**Levoglucosan**

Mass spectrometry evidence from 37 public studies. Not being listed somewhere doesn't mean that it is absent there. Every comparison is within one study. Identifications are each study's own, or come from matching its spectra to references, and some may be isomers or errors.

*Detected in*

- blood plasma (Homo sapiens): 5 studies
- liver (Mus musculus): 4 studies
- blood serum (Mus musculus): 3 studies
- urine (Homo sapiens): 2 studies
- feces (Homo sapiens): 2 studies
- blood serum (Homo sapiens): 2 studies
- leaf (Lactuca sativa): 2 studies
- seedling shoots (Arabidopsis thaliana): 1 study
- inflorescence (Arabidopsis thaliana): 1 study
- root (Arabidopsis thaliana): 1 study
- duodenum (Canis lupus familiaris): 1 study
- ileum (Canis lupus familiaris): 1 study
- colon (Canis lupus familiaris): 1 study
- rectum (Canis lupus familiaris): 1 study
- fruit (Eriobotrya japonica): 1 study
- cultured cells (Escherichia coli): 1 study
- feces (Felis catus): 1 study
- fruit (Fragaria x ananassa): 1 study
- breast milk (Homo sapiens): 1 study
- liver (Homo sapiens): 1 study
- HEK293T cells (Homo sapiens): 1 study
- liver (Macaca fascicularis): 1 study
- blood serum (Macaca fascicularis): 1 study
- hepatic portal vein serum (Macaca fascicularis): 1 study
- fruit (Malus domestica): 1 study
- blood plasma (Mus musculus): 1 study
- kidney (Mus musculus): 1 study
- lung (Mus musculus): 1 study
- bone marrow-derived macrophages (Mus musculus): 1 study
- cecal contents (Mus musculus with Clostridium sporogenes): 1 study
- feces (Mus musculus with Clostridium sporogenes): 1 study
- urine (Mus musculus): 1 study
- cecal contents (Mus musculus with Bacteroides thetaiotaomicron with Clostridium sporogenes with Escherichia coli): 1 study
- cecal contents (Mus musculus with Bacteroides thetaiotaomicron with Clostridium sporogenes with Escherichia coli with Clostridioides difficile): 1 study
- heart (Mus musculus): 1 study
- feces (Mus musculus): 1 study
- leaf (Ocimum basilicum): 1 study
- whole plant (Oryza sativa): 1 study
- fruit (Prunus armeniaca): 1 study
- heart (Rattus norvegicus): 1 study
- liver (Rattus norvegicus): 1 study
- blood serum (Rattus norvegicus): 1 study
- cultured cells (Salmonella enterica): 1 study
- fruit (Solanum lycopersicum): 1 study
- root (Thesium chinense): 1 study
- haustorium (Thesium chinense): 1 study
- feces (microbial community with Canis lupus familiaris): 1 study

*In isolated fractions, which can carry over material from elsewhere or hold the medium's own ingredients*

- cultured cells, culture medium (Escherichia coli): 1 study

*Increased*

- wild-type vs toxin-deficient C. difficile R20291 infection, in cecal contents of gnotobiotic Swiss Webster mice colonized with B. thetaiotaomicron, C. sporogenes and E. coli: 1.6× (n=5)
- clindamycin with placebo (days 26-28) vs baseline, in feces of healthy adult domestic shorthair cats: 3.9× (n=8)
- clindamycin with synbiotic (end of 21-day treatment) vs baseline, in feces of healthy adult domestic shorthair research cats: 3.2× (n=7)
- Altered Schaedler Flora colonization vs germ-free, in feces of adult C57BL/6 mice: 3.9× (n=7)

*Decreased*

- trauma patients vs healthy volunteers, in serum from adult volunteers vs serum from healthy adult volunteers: 2.1× (n=6)
- wild-type C. difficile R20291 infection vs uninfected, in cecal contents of gnotobiotic Swiss Webster mice colonized with B. thetaiotaomicron, C. sporogenes and E. coli: 12× (n=4)
- toxin-deficient C. difficile R20291 infection vs uninfected, in cecal contents of gnotobiotic Swiss Webster mice colonized with B. thetaiotaomicron, C. sporogenes and E. coli: 19× (n=4)
- green LED (524 nm) vs white fluorescent light, 1 day at 300 µmol/(m2 s), in third leaf of red leaf lettuce (cv. Banchu Red Fire) seedlings grown hydroponically: 2.9× (n=5)
- red LED (680 nm) vs white fluorescent light, 1 day at 300 µmol/(m2 s), in third leaf of red leaf lettuce (cv. Banchu Red Fire) seedlings grown hydroponically: 4× (n=5)

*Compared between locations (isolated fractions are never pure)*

- colon vs ileum, in intestinal contents of healthy adult dogs: 1.9× lower (n=6)